# Cavia porcellus UCHL1 (Ubiquitin carboxyl-terminal hydrolase)

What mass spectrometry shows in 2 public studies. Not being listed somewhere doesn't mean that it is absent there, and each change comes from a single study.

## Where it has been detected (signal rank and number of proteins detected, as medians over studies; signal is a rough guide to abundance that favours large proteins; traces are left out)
* retina [rank 640 of 6600 (1 study)]
* sclera [rank 620 of 6100 (1 study)]
* cochlea [rank 390 of 1300 (1 study)]
* choroid [rank 1700 of 6700 (1 study)]